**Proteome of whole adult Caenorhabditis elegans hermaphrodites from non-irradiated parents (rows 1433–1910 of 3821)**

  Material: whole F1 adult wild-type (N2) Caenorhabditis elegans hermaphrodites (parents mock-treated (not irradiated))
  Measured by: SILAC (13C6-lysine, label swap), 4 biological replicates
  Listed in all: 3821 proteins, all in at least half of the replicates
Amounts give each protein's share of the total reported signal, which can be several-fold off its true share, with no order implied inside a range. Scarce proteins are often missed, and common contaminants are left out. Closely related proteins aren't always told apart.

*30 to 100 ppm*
Protein ACIN-1 (acin-1); Putative 1-acyl-sn-glycerol-3-phosphate acyltransferase acl-1 (acl-1); Protein ACS-17 (acs-17); Protein ACS-22, isoform a (acs-22); Protein AGL-1 (agl-1); Aurora/Ipl1-related protein kinase 1 (air-1); Apical junction molecule ajm-1 (ajm-1); KH domain-containing protein akap-1 (akap-1); Protein ALY-1 (aly-1); Protein ALY-2 (aly-2); Protein ALY-3, isoform a (aly-3); Protein AMPH-1 (amph-1); Protein APA-2 (apa-2); Protein APG-1 (apg-1); Actin-related protein 2 (arx-2); Actin-related protein 2/3 complex subunit 5 (arx-7); Probable ATP synthase subunit g 1, mitochondrial (asg-1); Autophagy-related protein 18 (atg-18); Autophagy-related protein 3 (atg-3); Protein ATGP-1, isoform a (atgp-1); Putative pseudouridine synthase B0024.11 (B0024.11); Protein B0035.3 (B0035.3); Protein B0238.11 (B0238.11); Protein B0336.3 (B0336.3); Protein B0379.1, isoform a (B0379.1); Putative endoplasmic reticulum metallopeptidase 1-A (B0495.7).
Bublin coiled-coil protein (bbln-1); Bestrophin homolog 14 (best-14); Protein bicaudal D homolog (bicd-1); Protein C01B10.3 (C01B10.3); Protein C01F1.3, isoform a (C01F1.3); Protein C01G6.3 (C01G6.3); Protein C04G2.9 (C04G2.9); Protein C10G8.8, isoform a (C10G8.8); Protein C11D2.4 (C11D2.4); Protein C12D12.1, isoform b (C12D12.1); Protein C12D8.1, isoform a (C12D8.1); Protein C14F11.6 (C14F11.6); Protein C14H10.3, isoform a (C14H10.3); Protein C17C3.1, isoform e (C17C3.1); Protein C18B2.4 (C18B2.4); Protein C24D10.6 (C24D10.6); Protein C25A1.4 (C25A1.4); Protein C26B9.5 (C26B9.5); Protein C27B7.9 (C27B7.9); Protein C29F7.2 (C29F7.2); Protein C30H6.7, isoform a (C30H6.7); Protein C39D10.8, isoform c (C39D10.8); Protein C44E4.5 (C44E4.5); U3 small nucleolar ribonucleoprotein protein imp3 (C48B6.2); Protein C48E7.1 (C48E7.1); Protein C50F2.3 (C50F2.3).
Putative carbonic anhydrase 3 (cah-3); Probable manganese-transporting ATPase catp-8 (catp-8); Protein CBL-1, isoform a (cbl-1); Cell division control protein 42 homolog (cdc-42); Cyclin-dependent kinase 1 (cdk-1); Protein CEE-1 (cee-1); Protein D1022.4 (CELE_D1022.4); Protein D1054.3, isoform a (CELE_D1054.3); Protein D1086.10, isoform a (CELE_D1086.10); Protein D2092.4 (CELE_D2092.4); Protein E01G4.6 (CELE_E01G4.6); Protein F07E5.5 (CELE_F07E5.5); Protein F11A10.7 (CELE_F11A10.7); Protein F11C1.5, isoform e (CELE_F11C1.5); Protein F12E12.11 (CELE_F12E12.11); Protein F13G3.10, isoform a (CELE_F13G3.10); Protein F13H10.8, isoform a (CELE_F13H10.8); Protein F20D6.11 (CELE_F20D6.11); Protein F25E2.2, isoform a (CELE_F25E2.2); Protein F25H2.4 (CELE_F25H2.4); Protein F28H7.3 (CELE_F28H7.3); Protein F29C6.1, isoform a (CELE_F29C6.1); Protein F33H2.6 (CELE_F33H2.6); Protein F35D11.4 (CELE_F35D11.4); Protein F35G12.12 (CELE_F35G12.12); Protein F39H12.3 (CELE_F39H12.3).
Protein F39H2.3 (CELE_F39H2.3); Protein F40A3.6 (CELE_F40A3.6); Protein F40E10.5 (CELE_F40E10.5); Protein F42C5.9 (CELE_F42C5.9); Protein F45H10.2 (CELE_F45H10.2); Protein F46C5.9 (CELE_F46C5.9); Protein F49C12.7, isoform c (CELE_F49C12.7); Protein F49E2.2, isoform b (CELE_F49E2.2); Protein F52A8.5 (CELE_F52A8.5); Protein F53F1.3 (CELE_F53F1.3); Protein F53F4.16 (CELE_F53F4.16); Protein F56C9.10, isoform a (CELE_F56C9.10); Protein F56F11.4, isoform a (CELE_F56F11.4); Protein F57C2.5, isoform a (CELE_F57C2.5); Protein H03A11.2 (CELE_H03A11.2); Protein H24K24.4 (CELE_H24K24.4); Protein JC8.2 (CELE_JC8.2); Purine nucleoside phosphorylase (CELE_K02D7.1); Protein K09H11.1 (CELE_K09H11.1); Protein M01G5.3 (CELE_M01G5.3); Protein M03F8.3, isoform a (CELE_M03F8.3); Protein M142.5 (CELE_M142.5); Protein M57.2, isoform a (CELE_M57.2); Protein R08E5.3 (CELE_R08E5.3); Protein R09H10.5 (CELE_R09H10.5); Protein R119.3 (CELE_R119.3).
Protein R186.3 (CELE_R186.3); Protein R31.2, isoform c (CELE_R31.2); Protein R53.5 (CELE_R53.5); Protein T02H6.1, isoform b (CELE_T02H6.1); Protein T03G6.3 (CELE_T03G6.3); Protein T04F3.1, isoform b (CELE_T04F3.1); Protein T04G9.7 (CELE_T04G9.7); Protein T07D3.9, isoform a (CELE_T07D3.9); Protein T07F10.1, isoform b (CELE_T07F10.1); Protein T10B5.3 (CELE_T10B5.3); Protein T12B3.3 (CELE_T12B3.3); Protein T13C2.6, isoform a (CELE_T13C2.6); Protein T13H5.4 (CELE_T13H5.4); Protein T13H5.8 (CELE_T13H5.8); Protein T25B9.1 (CELE_T25B9.1); Protein T25G3.3 (CELE_T25G3.3); Protein T28H10.3 (CELE_T28H10.3); Protein W01A11.1 (CELE_W01A11.1); Protein W01F3.2 (CELE_W01F3.2); Protein W03F8.4 (CELE_W03F8.4); Protein W04C9.2 (CELE_W04C9.2); Protein W08E3.2 (CELE_W08E3.2); Protein W09D10.1 (CELE_W09D10.1); Protein Y104H12D.3, isoform a (CELE_Y104H12D.3); Protein Y116A8C.30, isoform a (CELE_Y116A8C.30); Carboxypeptidase (CELE_Y16B4A.2).
Protein Y17G7B.3 (CELE_Y17G7B.3); Protein Y25C1A.13 (CELE_Y25C1A.13); Protein Y38F2AR.12, isoform a (CELE_Y38F2AR.12); Protein Y41C4A.11 (CELE_Y41C4A.11); Protein Y44E3A.4 (CELE_Y44E3A.4); Protein Y45F10B.13, isoform b (CELE_Y45F10B.13); Protein Y47G6A.18 (CELE_Y47G6A.18); Protein Y48C3A.3 (CELE_Y48C3A.3); Protein Y48G1A.4 (CELE_Y48G1A.4); Protein Y53H1B.2 (CELE_Y53H1B.2); Protein Y54E10A.6 (CELE_Y54E10A.6); Protein Y54G11A.2 (CELE_Y54G11A.2); Protein Y54H5A.2 (CELE_Y54H5A.2); Protein Y55F3BR.6 (CELE_Y55F3BR.6); Protein Y56A3A.7, isoform a (CELE_Y56A3A.7); Protein Y57A10A.26 (CELE_Y57A10A.26); Protein Y61A9LA.10 (CELE_Y61A9LA.10); Protein Y69E1A.5 (CELE_Y69E1A.5); Protein Y71G12B.6, isoform a (CELE_Y71G12B.6); Protein Y71G12B.8 (CELE_Y71G12B.8); Protein Y71H2AM.3 (CELE_Y71H2AM.3); Protein Y71H2AM.4 (CELE_Y71H2AM.4); Hexokinase (CELE_Y77E11A.1); Protein Y7A5A.1 (CELE_Y7A5A.1); Protein Y80D3A.9 (CELE_Y80D3A.9); Protein ZC410.5, isoform a (CELE_ZC410.5).
Protein ZK1098.11 (CELE_ZK1098.11); Protein ZK1321.4, isoform a (CELE_ZK1321.4); Protein ZK228.3 (CELE_ZK228.3); Protein ZK546.7 (CELE_ZK546.7); Protein ZK792.5 (CELE_ZK792.5); Protein ZK822.2 (CELE_ZK822.2); Protein ZK858.6, isoform b (CELE_ZK858.6); Cysteine and histidine-rich domain-containing protein 1 (chp-1); Chitinase-like protein C25A8.4 (cht-3); CLE-1C protein (cle-1); Protein CLEC-1 (clec-1); C-type lectin domain-containing protein 87 (clec-87); NADPH-dependent 3-demethoxyubiquinone 3-hydroxylase, mitochondrial (clk-1); Protein CLASP-2 (cls-2); Calcineurin-interacting protein 2 (cnp-2); Protein COL-119 (col-119); Probable coatomer subunit zeta (copz-1); 2-methoxy-6-polyprenyl-1,4-benzoquinol methylase, mitochondrial (coq-5); Atypical kinase coq-8, mitochondrial (coq-8); Coronin-like protein cor-1 (cor-1); Protein CPT-1 (cpt-1); Protein CPZ-2 (cpz-2); Flap endonuclease 1 (crn-1); COP9 signalosome complex subunit 1 (csn-1); COP9 signalosome complex subunit 2 (csn-2); COP9 signalosome complex subunit 3 (csn-3).
COP9 signalosome complex subunit 5 (csn-5); Protein CTH-1, isoform a (cth-1); Cullin-3 (cul-3); Spliceosome-associated protein CWC15 homolog (cwc-15); Peptidyl-prolyl cis-trans isomerase (cyn-12); Protein CYP-35A2 (cyp-35a2); Protein CYP-35C1 (cyp-35c1); Cysteine synthase 3 (cysl-3); Centromere/kinetochore protein zw10 homolog (czw-1); Protein DAB-1, isoform b (dab-1); Dolichyl-diphosphooligosaccharide--protein glycosyltransferase subunit dad-1 (dad-1); Protein DBN-1 (dbn-1); mRNA-decapping enzyme 1 (dcap-1); m7GpppX diphosphatase (dcs-1); D-aspartate oxidase 2 (ddo-2); Mitochondrial import inner membrane translocase subunit Tim8 (ddp-1); Protein DEL-6, isoform b (del-6); P-granule-associated protein deps-1 (deps-1); Dihydroorotate dehydrogenase (quinone), mitochondrial (dhod-1); Dehydrogenase/reductase SDR family member 4 (dhrs-4); Protein DHS-11 (dhs-11); Protein DHS-14 (dhs-14); Protein DHS-22 (dhs-22); Protein DHS-24 (dhs-24); DIS3-like exonuclease 2 (disl-2); Disks large homolog 1 (dlg-1).
Protein DNC-3 (dnc-3); Protein DNJ-16, isoform a (dnj-16); DnaJ homolog dnj-20 (dnj-20); Protein DNJ-7 (dnj-7); Protein DNJ-9 (dnj-9); Protein DPF-3, isoform b (dpf-3); Thymidylate kinase (dtmk-1); Protein DUR-1, isoform a (dur-1); Deoxyuridinetriphosphatase (dut-1); Protein DYRB-1 (dyrb-1); Protein EAT-3 (eat-3); Protein EDC-3 (edc-3); Guanine nucleotide-binding protein subunit alpha (egl-30); Eukaryotic translation initiation factor 3 subunit F (eif-3.F); Protein ELB-1 (elb-1); Protein EMB-4, isoform a (emb-4); Suppressor of Ty 6 homolog (emb-5); Emerin homolog 1 (emr-1); Protein ENSA-1 (ensa-1); Protein EPN-1, isoform b (epn-1); Ethanolamine-phosphate phospho-lyase homolog 1 (eppl-1); Chloride intracellular channel exc-4 (exc-4); Pyridoxal phosphate homeostasis protein (F09E5.8); Uncharacterized protein F15G9.1 (F15G9.1); Probable signal recognition particle 19 kDa protein (F37F2.2); Uncharacterized protein F42A8.1 (F42A8.1).
LIM and SH3 domain protein F42H10.3 (F42H10.3); Probable replication factor C subunit 5 (F44B9.8); Probable phosphomannomutase (F52B11.2); Uncharacterized protein F52C9.3 (F52C9.3); Uncharacterized protein F54C8.7 (F54C8.7); Periodic tryptophan protein 2 homolog (F55F8.3); Putative serine protease F56F10.1 (F56F10.1); Enolase-phosphatase E1 (F58H1.3); Oxaloacetate tautomerase fahd-1, mitochondrial (fahd-1); Protein FAR-8 (far-8); Protein FARD-1 (fard-1); Delta(9)-fatty-acid desaturase fat-6 (fat-6); RNA polymerase II subunit A C-terminal domain phosphatase (fcp-1); Peptidyl-prolyl cis-trans isomerase (fkb-3); Protein FNTA-1 (fnta-1); Transmembrane GTPase fzo-1 (fzo-1); Golgi-specific brefeldin A-resistance guanine nucleotide exchange factor 1 homolog (gbf-1); Germinal center kinase 3 (gck-3); Glutamate carboxypeptidase 2 homolog (gcp-2.1); Protein GCSH-1 (gcsh-1); GDP-L-fucose synthase (ger-1); Globin-like protein (glb-1); SURF6 homolog gldi-11 (gldi-11); Excitatory amino acid transporter (glt-1); GPN-loop GTPase 1 (gop-2); Aspartate aminotransferase (got-2.1).
Glutathione peroxidase 1 (gpx-1); Glutathione peroxidase (gpx-5); Glutathione synthetase (gss-1); Protein GST-13 (gst-13); Protein GST-28 (gst-28); Probable maleylacetoacetate isomerase (gst-42); Probable glutathione S-transferase 6 (gst-6); Protein GYG-2 (gyg-2); Protein HAF-9, isoform a (haf-9); Histidine ammonia-lyase (haly-1); Host cell factor homolog hcf-1 (hcf-1); Protein HCP-2 (hcp-2); Putative protein heh-1 (heh-1); Homogentisate 1,2-dioxygenase (hgo-1); Histone H1.2 (hil-2); Histone H1.4 (hil-4); Structural maintenance of chromosomes protein 1 (him-1); High mobility group protein 1.2 (hmg-1.2); High mobility group protein I alpha (hmg-11); FACT complex subunit ssrp1-B (hmg-3); HMG box-containing protein 5 (hmg-5); Protein HSP-43, isoform a (hsp-43); Protein HUM-1 (hum-1); Protein HUM-4, isoform f (hum-4); Myosin IA (hum-5); Intermediate filament protein ifc-1 (ifc-1).
Protein IMB-1 (imb-1); Protein ISTR-1, isoform c (istr-1); Chromatin-remodeling complex ATPase chain isw-1 (isw-1); UPF0046 protein K07C11.7 (K07C11.7); Ribosome biogenesis protein BRX1 homolog (K12H4.3); cAMP-dependent protein kinase catalytic subunit (kin-1); Galectin (lec-10); Galectin (lec-9); LEM protein 2 (lem-2); Rho-associated protein kinase let-502 (let-502); Protein LIN-40, isoform d (lin-40); Lissencephaly-1 homolog (lis-1); Protein LPD-6 (lpd-6); Protein LPD-8 (lpd-8); Protein LSM-6 (lsm-6); Protein LSM-8 (lsm-8); Lysozyme-like protein 1 (lys-1); Ankyrin repeat and KH domain-containing protein mask-1 (mask-1); Protein MATH-20 (math-20); DNA helicase (mcm-7); Tubulin alpha-3 chain (mec-12); Dual specificity mitogen-activated protein kinase kinase mek-2 (mek-2); Histone-lysine N-methyltransferase met-2 (met-2); Probable methionine synthase (metr-1); MIF-like protein mif-2 (mif-2); Myosin-2 essential light chain (mlc-5).
Modifier of protein aggregation 4 (moag-4); Probable U2 small nuclear ribonucleoprotein A' (mog-2); Putative thiosulfate sulfurtransferase mpst-1 (mpst-1); Mortality factor related protein 1 (mrg-1); Multidrug resistance-associated protein 5 (mrp-5); Protein MRPL-13 (mrpl-13); Large ribosomal subunit protein uL18m (mrpl-18); Large ribosomal subunit protein uL24m (mrpl-24); Protein MRPL-30 (mrpl-30); Large ribosomal subunit protein bL32m (mrpl-32); Protein MRPL-34 (mrpl-34); Protein MRPL-37 (mrpl-37); Protein MRPL-38 (mrpl-38); Large ribosomal subunit protein mL41 (mrpl-41); Large ribosomal subunit protein mL44 (mrpl-44); Large ribosomal subunit protein mL45 (mrpl-45); Large ribosomal subunit protein mL51 (mrpl-51); Protein MRPL-54 (mrpl-54); Small ribosomal subunit protein uS14m (mrps-14); Protein MRPS-18B (mrps-18b); Large ribosomal subunit protein uL3m (mrps-18C); Protein MRPS-22 (mrps-22); Protein MRPS-33 (mrps-33); Protein MRPS-34 (mrps-34); Small ribosomal subunit protein uS5m (mrps-5); RNA-binding protein Musashi homolog 1 (msi-1).
Protein MTCH-1, isoform a (mtch-1); Single-stranded DNA-binding protein, mitochondrial (mtss-1); Transmembrane matrix receptor MUP-4 (mup-4); Protein MVK-1, isoform b (mvk-1); Zinc metalloproteinase nas-11 (nas-11); Nuclear cap-binding protein subunit 1 (ncbp-1); Protein NCX-1, isoform b (ncx-1); Protein NDUF-5 (nduf-5); Bis(5'-nucleosyl)-tetraphosphatase [asymmetrical] (ndx-4); Ubiquitin-like protein NEDD8 (ned-8); Annexin (nex-2); Protein NID-1, isoform c (nid-1); Neuropeptide-like peptides nlp-40 (nlp-40); Protein NPP-1, isoform b (npp-1); Protein NPP-11 (npp-11); Protein NPP-13, isoform a (npp-13); Nuclear pore complex protein 15 (npp-15); Protein NPP-6, isoform a (npp-6); Protein NUCB-1, isoform a (nucb-1); SPARC (ost-1); Serine/threonine-protein kinase par-1 (par-1); Paralyzed arrest at two-fold protein 6 (pat-6); Protein PBO-1 (pbo-1); Protein PCP-3 (pcp-3); Putative choline-phosphate cytidylyltransferase (pcyt-1); Probable phosphoribosylformylglycinamidine synthase (pfas-1).
ABC transporter PGP-2 (pgp-2); Protein PHO-14 (pho-14); Prolyl 4-hydroxylase subunit alpha-2 (phy-2); Protein PINN-4 (pinn-4); Serine/threonine-protein kinase plk-1 (plk-1); Protein PLST-1, isoform a (plst-1); RNA-binding protein pno-1 (pno-1); Protein POML-3 (poml-3); Protein phosphatase ppm-1.G (ppm-1.G); Piwi-like protein (ppw-2); Protein PQN-52, isoform c (pqn-52); Protein PQN-53, isoform a (pqn-53); Protein PRP-31 (prp-31); Protein PRP-6 (prp-6); Putative peroxisomal biogenesis factor 19 (prx-19); Putative 6-pyruvoyl tetrahydrobiopterin synthase (ptps-1); Uncharacterized protein R05D3.9 (R05D3.9/R05D3.10); Uncharacterized protein R102.4 (R102.4); Ras-related protein Rab-10 (rab-10); Protein RAGC-1, isoform a (ragc-1); Protein RAL-1, isoform a (ral-1); Ran GTPase-activating protein 2 (ran-2); GTP binding protein (ras-2); Protein RBM-28 (rbm-28); DEAD-box ATP-dependent RNA helicase rde-12 (rde-12); Retrotransposon-like protein 1 (retr-1).
Protein RFC-2 (rfc-2); Protein RHR-1 (rhr-1); Protein RME-8, isoform b (rme-8); Protein RMO-1 (rmo-1); Protein RNP-7 (rnp-7); Protein RPA-2 (rpa-2); DNA-directed RNA polymerase II subunit RPB2 (rpb-2); Probable DNA-directed RNA polymerases I, II, and III subunit RPABC3 (rpb-8); Protein RPOA-49 (rpoa-49); Ribosomal RNA processing protein 1 homolog (rrp-1); Ribosomal protein S6 kinase beta (rsks-1); Probable splicing factor, arginine/serine-rich 4 (rsp-4); Probable splicing factor, arginine/serine-rich 5 (rsp-5); Spliceosome associated factor 3, U4/U6 recycling protein (sart-3); Ribosome maturation protein SBDS (sbds-1); Cohesin subunit scc-3 (scc-3); Protein SET-27 (set-27); Protein SKR-3 (skr-3); Protein SMZ-1 (smz-1); Soluble NSF attachment protein 29 (snap-29); Protein SPAT-2, isoform b (spat-2); Spindle-defective protein 5 (spd-5); Protein SPDS-1, isoform a (spds-1); Protein SPP-10, isoform a (spp-10); Protein SPP-14 (spp-14); Suppressor of presenilin-2 (spr-2).
Serine palmitoyltransferase 2 (sptl-2); Serine palmitoyltransferase 3 (sptl-3); Protein SRAP-1, isoform a (srap-1); Signal transducing adapter molecule 1 (stam-1); Protein SUP-1 (sup-1); Serine/threonine-protein phosphatase 2A regulatory subunit sur-6 (sur-6); SWI/SNF chromatin remodeling complex core catalytic subunit swsn-4 (swsn-4); Protein SWSN-6 (swsn-6); Protein SZY-2 (szy-2); Probable inactive acireductone dioxygenase 1 (T01D1.4); Putative aminopeptidase-2 (T16G12.1); Anamorsin homolog (T20B12.7); Protein LTV1 homolog (T23D8.3); Putative transcription elongation factor S-II (T24H10.1); Uncharacterized protein T27F2.1 (T27F2.1); Protein TAG-196 (tag-196); Putative metalloproteinase inhibitor tag-225 (tag-225); Protein TAG-231 (tag-231); Mannose-1-phosphate guanylyltransferase catalytic subunit beta (tag-335); mRNA cap guanine-N(7) methyltransferase (tag-72); Protein TAT-4, isoform c (tat-4); Tubulin-specific chaperone B (tbcb-1); Protein TEG-4 (teg-4); Protein TEP-1, isoform b (tep-1); Protein TNT-3, isoform b (tnt-3); Mitochondrial import receptor subunit TOM22 homolog (tomm-22).
DNA topoisomerase 1 (top-1); Protein TPXL-1, isoform a (tpxl-1); Tubulin--tyrosine ligase-like protein 12 (ttll-12); Protein TTR-14 (ttr-14); Protein TTR-17 (ttr-17); Protein TTR-25, isoform a (ttr-25); Protein TTR-47 (ttr-47); Protein TTR-59, isoform b (ttr-59); Protein UAF-2 (uaf-2); SUMO-activating enzyme subunit uba-2 (uba-2); Ubiquilin (ubql-1); Ubiquitin fusion degradation protein 3 homolog (ufd-3); E3 UFM1-protein ligase 1 homolog (ufl-1); Protein UGT-26, isoform b (ugt-26); Putative UDP-glucuronosyltransferase ugt-46 (ugt-46); Protein UGT-49 (ugt-49); Phosphatidylinositol-binding clathrin assembly protein unc-11 (unc-11); Protein UNC-132, isoform b (unc-132); Acetylcholine regulator unc-18 (unc-18); V-type proton ATPase 116 kDa subunit a 1 (unc-32); Calcium/calmodulin-dependent protein kinase type II (unc-43); Endophilin-A homolog (unc-57); LIM domain-containing protein unc-97 (unc-97); V-type proton ATPase 116 kDa subunit a 4 (vha-7); Vacuolar protein sorting-associated protein 35 (vps-35); Zinc finger protein ZPR1 homolog (W03F9.1).
Enoyl-[acyl-carrier-protein] reductase, mitochondrial (W09H1.5); UPF0375 protein Y45F10C.4 (Y45F10C.4); PAW domain-containing protein Y50D4B.3 (Y50D4B.3); Probable urocanate hydratase (Y51H4A.7); Putative 6-phosphogluconolactonase (Y57G11C.3); Protein YKT-6 (ykt-6); ATP-dependent zinc metalloprotease YME1 homolog (ymel-1); Protein BCCIP homolog (ZK1127.4); Brix domain-containing protein ZK795.3 (ZK795.3); Zyxin (zyx-1).